**Protein content of untreated human A375 melanoma cells (rows 1–310 of 8994)**

A375 is a widely used human melanoma cell line that carries an activating BRAF mutation. Here the cells were seeded a day in advance and collected untreated at the start of a time course in ordinary culture. Whole-cell lysates were digested, labelled with isobaric tandem mass tags and fractionated before LC-MS/MS.

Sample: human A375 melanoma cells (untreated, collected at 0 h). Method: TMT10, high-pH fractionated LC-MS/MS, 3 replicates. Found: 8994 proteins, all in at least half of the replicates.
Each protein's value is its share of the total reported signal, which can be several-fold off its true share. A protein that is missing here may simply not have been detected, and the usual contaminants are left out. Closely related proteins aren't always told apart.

rank	gene	accession	abundance (%)
1	GAPDH	P04406	1.1
2	HSPA8	P11142	0.93
3	VIM	P08670	0.81
4	PLEC	Q15149	0.73
5	ACTB	P60709	0.65
6	EEF1A1/EEF1A1P5	P68104	0.58
7	FLNA	P21333	0.53
8	EEF2	P13639	0.53
9	NPM1	P06748	0.49
10	NCL	P19338	0.48
11	HSP90AB1	P08238	0.48
12	H4C1	P62805	0.45
13	ENO1	P06733	0.41
14	AHNAK	Q09666	0.4
15	H2BC4/H2BC12L/H2BC12	P62807	0.39
16	H1-2	P16403	0.38
17	LMNA	P02545	0.35
18	HSP90AA1	P07900	0.33
19	CFL1	P23528	0.33
20	HNRNPM	P52272	0.31
21	PKM	P14618	0.28
22	PPIA	P62937	0.28
23	PRKDC	P78527	0.27
24	HNRNPU	Q00839	0.27
25	MYH9	P35579	0.26
26	RPL3	P39023	0.25
27	CALR	P27797	0.23
28	RPS3A	P61247	0.22
29	SLC25A6	P12236	0.22
30	STIP1	P31948	0.22
31	CCT5	P48643	0.22
32	ANXA1	P04083	0.22
33	HSPD1	P10809	0.21
34	TUBA1A	Q71U36	0.21
35	SPTAN1	Q13813	0.2
36	TLN1	Q9Y490	0.2
37	H2AX	P16104	0.2
38	ALDOA	P04075	0.19
39	HNRNPC	P07910	0.19
40	RPS27A	P62979	0.19
41	DDX5	P17844	0.18
42	PGK1	P00558	0.18
43	EEF1G	P26641	0.18
44	FASN	P49327	0.18
45	ACTN4	O43707	0.18
46	MKI67	P46013	0.18
47	DHX9	Q08211	0.17
48	PARP1	P09874	0.17
49	RPS2	P15880	0.17
50	GSN	P06396	0.17
51	LDHA	P00338	0.17
52	RRBP1	Q9P2E9	0.17
53	PABPC1	P11940	0.17
54	H1-3	P16402	0.17
55	SPTBN1	Q01082	0.17
56	HNRNPA1/HNRNPA1L2	P09651	0.17
57	EIF3A	Q14152	0.17
58	EPRS1	P07814	0.17
59	NME2	P22392	0.16
60	HSPA4	P34932	0.16
61	HNRNPK	P61978	0.16
62	DYNC1H1	Q14204	0.16
63	TUBB4B	P68371	0.16
64	PYGB	P11216	0.16
65	NONO	Q15233	0.16
66	FLNB	O75369	0.16
67	CLTC	Q00610	0.16
68	CCT4	P50991	0.16
69	ANXA5	P08758	0.16
70	NOLC1	Q14978	0.15
71	NES	P48681	0.15
72	PRPF8	Q6P2Q9	0.15
73	S100A6	P06703	0.15
74	VCP	P55072	0.15
75	RPL4	P36578	0.15
76	KHSRP	Q92945	0.15
77	GPI	P06744	0.15
78	P4HB	P07237	0.15
79	HSPA9	P38646	0.14
80	HNRNPA2B1	P22626	0.14
81	HNRNPD	Q14103	0.14
82	CCT2	P78371	0.14
83	HSP90B1	P14625	0.14
84	HNRNPA0	Q13151	0.14
85	CANX	P27824	0.14
86	H3C15	Q71DI3	0.14
87	TKT	P29401	0.14
88	CCT6A	P40227	0.14
89	HSPH1	Q92598	0.13
90	RPL6	Q02878	0.13
91	RPS7	P62081	0.13
92	H1-5	P16401	0.13
93	SERBP1	Q8NC51	0.13
94	ANXA2/ANXA2P2	P07355	0.13
95	ILF3	Q12906	0.13
96	RPS3	P23396	0.13
97	EIF4B	P23588	0.13
98	TPM3	P06753	0.13
99	HNRNPA3	P51991	0.13
100	EIF4A1	P60842	0.13
101	HSPA5	P11021	0.13
102	RBMX	P38159	0.13
103	LMNB1	P20700	0.13
104	CSE1L	P55060	0.13
105	TPI1	P60174	0.13
106	ATP1A1	P05023	0.12
107	HNRNPAB	Q99729	0.12
108	RPS19	P39019	0.12
109	EIF4G1	Q04637	0.12
110	RPSA	P08865	0.12
111	DDX3X	O00571	0.12
112	RPS9	P46781	0.12
113	TRIM28	Q13263	0.12
114	TAGLN2	P37802	0.12
115	PFN1	P07737	0.12
116	SNRNP200	O75643	0.12
117	BCAP31	P51572	0.12
118	RPS4X	P62701	0.12
119	CSDE1	O75534	0.11
120	PTGES3	Q15185	0.11
121	STMN1	P16949	0.11
122	RPL18	Q07020	0.11
123	TOP1	P11387	0.11
124	MYOF	Q9NZM1	0.11
125	TCP1	P17987	0.11
126	H1-4	P10412	0.11
127	RPL24	P83731	0.11
128	CCT8	P50990	0.11
129	TPR	P12270	0.11
130	HMGB1/HMGB1P1	P09429	0.11
131	PHB2	Q99623	0.11
132	UBA1	P22314	0.11
133	TCOF1	Q13428	0.11
134	SFPQ	P23246	0.11
135	GCN1	Q92616	0.11
136	NUMA1	Q14980	0.11
137	MSN	P26038	0.11
138	YWHAE	P62258	0.11
139	PRDX1	Q06830	0.11
140	KPNB1	Q14974	0.11
141	ALDH1A3	P47895	0.11
142	RPL37A	P61513	0.1
143	PDIA3	P30101	0.1
144	MAP4	E7EVA0	0.1
145	DNMT1	P26358	0.1
146	CAP1	Q01518	0.1
147	ATP5F1A	P25705	0.1
148	RCC2	Q9P258	0.1
149	RSL1D1	O76021	0.1
150	PA2G4	Q9UQ80	0.1
151	XRCC5	P13010	0.1
152	EIF5A/EIF5AL1	P63241	0.1
153	PTBP1	P26599	0.099
154	SUPT16H	Q9Y5B9	0.099
155	CAD	P27708	0.099
156	NASP	P49321	0.098
157	FKBP4	Q02790	0.098
158	DDX21	Q9NR30	0.098
159	LRPPRC	P42704	0.097
160	RANBP2	P49792	0.096
161	RPS11	P62280	0.096
162	LGALS1	P09382	0.095
163	BAZ1B	Q9UIG0	0.094
164	EIF4A3	P38919	0.094
165	PABPC4	Q13310	0.094
166	MYH10	P35580	0.094
167	YARS1	P54577	0.093
168	NUDC	Q9Y266	0.093
169	FSCN1	Q16658	0.093
170	DNAJA1	P31689	0.091
171	RPLP2	P05387	0.091
172	RPL26	P61254	0.091
173	PAICS	P22234	0.091
174	HSPA1B/HSPA1A	P0DMV9	0.091
175	HMGN2	P05204	0.09
176	RPL28	P46779	0.09
177	CDC37	Q16543	0.09
178	RPLP0	P05388	0.089
179	CKAP5	Q14008	0.089
180	BTF3	P20290	0.089
181	MAGEA4	P43358	0.088
182	RPS6	P62753	0.088
183	RPS21	P63220	0.087
184	PRKCSH	P14314	0.087
185	CCT7	Q99832	0.086
186	PCBP1	Q15365	0.086
187	MACF1	H3BPE1	0.086
188	RPL34	P49207	0.085
189	C7orf25	Q9BPX7	0.085
190	RPS25	P62851	0.085
191	AARS1	P49588	0.085
192	TFRC	P02786	0.085
193	IMMT	Q16891	0.084
194	LDHB	P07195	0.083
195	IPO5	O00410	0.083
196	RPN1	P04843	0.083
197	RARS1	P54136	0.083
198	VCL	P18206	0.083
199	RPL7	P18124	0.083
200	RPL11	P62913	0.082
201	RPS10	A0A1W2PQS6	0.082
202	SMC1A	Q14683	0.082
203	MATR3	P43243	0.082
204	ATP2A2	P16615	0.081
205	PGAM1	P18669	0.081
206	HSPE1-MOB4	S4R3N1	0.08
207	CAND1	Q86VP6	0.08
208	KIF5B	P33176	0.079
209	MTHFD1	P11586	0.079
210	RPL17	P18621	0.079
211	S100A10	P60903	0.079
212	TPT1	P13693	0.079
213	CCT3	P49368	0.079
214	KARS1	Q15046	0.078
215	TARS1	P26639	0.078
216	AKAP12	Q02952	0.078
217	HNRNPR	O43390	0.077
218	DIAPH1	O60610	0.077
219	RPL35	P42766	0.076
220	PDCD6IP	Q8WUM4	0.076
221	WDR1	O75083	0.076
222	NOP2	P46087	0.076
223	SF3B1	O75533	0.076
224	HYOU1	Q9Y4L1	0.076
225	COPA	P53621	0.076
226	RACK1	P63244	0.075
227	GARS1	P41250	0.075
228	RPL14	P50914	0.075
229	RPS18	P62269	0.075
230	PSMD3	O43242	0.074
231	XPO1	O14980	0.074
232	YWHAZ	P63104	0.074
233	CHD4	Q14839	0.073
234	VDAC1	P21796	0.073
235	SSRP1	Q08945	0.073
236	EIF3C/EIF3CL	Q99613	0.073
237	HUWE1	Q7Z6Z7	0.072
238	PRRC2C	Q9Y520	0.072
239	SMC2	O95347	0.072
240	SND1	Q7KZF4	0.072
241	HNRNPH1	P31943	0.072
242	MDH2	P40926	0.072
243	PHGDH	O43175	0.071
244	RPS5	P46782	0.071
245	LARS1	Q9P2J5	0.071
246	DHX15	O43143	0.07
247	RPL32	P62910	0.07
248	TNPO1	Q92973	0.07
249	GSTP1	P09211	0.07
250	XRCC6	P12956	0.07
251	RRP12	Q5JTH9	0.069
252	NAA15	Q9BXJ9	0.069
253	RPL31	P62899	0.069
254	COPB2	P35606	0.068
255	AHCY	P23526	0.068
256	HNRNPL	P14866	0.068
257	CACYBP	Q9HB71	0.068
258	KTN1	Q86UP2	0.068
259	HDGF	P51858	0.067
260	PFKP	Q01813	0.067
261	S100A13	Q99584	0.067
262	SF3B3	Q15393	0.067
263	THRAP3	Q9Y2W1	0.066
264	GART	P22102	0.066
265	DDX46	A0A0C4DG89	0.066
266	NAP1L1	P55209	0.066
267	SMARCC1	Q92922	0.065
268	RPL13	P26373	0.065
269	YBX1	P67809	0.065
270	SMC4	Q9NTJ3	0.065
271	NIBAN2	Q96TA1	0.064
272	RPL15	P61313	0.064
273	DNAJB1	P25685	0.064
274	SOD1	P00441	0.064
275	UBR4	Q5T4S7	0.064
276	KHDRBS1	Q07666	0.064
277	IQGAP1	P46940	0.064
278	SF3B2	Q13435	0.064
279	TOP2A	P11388	0.063
280	RPS23	P62266	0.063
281	CTNNA1	P35221	0.063
282	RPL29	P47914	0.063
283	PUF60	Q9UHX1	0.063
284	TALDO1	P37837	0.062
285	ACLY	P53396	0.062
286	PSMD1	Q99460	0.062
287	ATIC	P31939	0.062
288	PDCD11	Q14690	0.062
289	DYNC2H1	Q8NCM8	0.062
290	FUBP1	Q96AE4	0.062
291	HEATR1	Q9H583	0.062
292	RPL10A	P62906	0.062
293	RPS20	P60866	0.062
294	GANAB	Q14697	0.062
295	YWHAG	P61981	0.061
296	RPL7A	P62424	0.061
297	EIF3B	P55884	0.061
298	ACTN1	P12814	0.061
299	PSMD2	Q13200	0.061
300	PSMD13	Q9UNM6	0.061
301	TRAP1	Q12931	0.061
302	SRRT	Q9BXP5	0.061
303	HDLBP	Q00341	0.06
304	ROCK2	O75116	0.06
305	PSMA6	P60900	0.06
306	EFTUD2	Q15029	0.06
307	RPL23A	P62750	0.06
308	SEPTIN9	Q9UHD8	0.06
309	DDX17	Q92841	0.059
310	ADAR	P55265	0.059

Glycolytic enzymes, chaperones, translation elongation factors, histones and cytoskeletal proteins make up the most abundant proteins, as expected of a dividing cultured cell. Vimentin ranks near the top, which fits the mesenchymal character of melanoma cells, and the proliferation marker Ki-67 is also among the leading proteins.